Title: Oryza sativa Os06g0671800 Os06g0671800 protein

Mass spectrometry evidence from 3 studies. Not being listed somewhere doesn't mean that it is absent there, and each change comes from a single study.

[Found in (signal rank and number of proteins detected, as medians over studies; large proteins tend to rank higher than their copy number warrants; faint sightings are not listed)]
• seedling	no. 1800 of 4200 (1 study)
• leaf	no. 3700 of 7500 (1 study)

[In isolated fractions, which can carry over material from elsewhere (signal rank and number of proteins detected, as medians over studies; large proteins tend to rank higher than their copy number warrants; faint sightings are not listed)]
• shoot, extracellular vesicles	no. 260 of 3900 (1 study)
• shoot, extracellular vesicles (Oryza sativa with Rhizoctonia solani)	no. 350 of 3300 (1 study)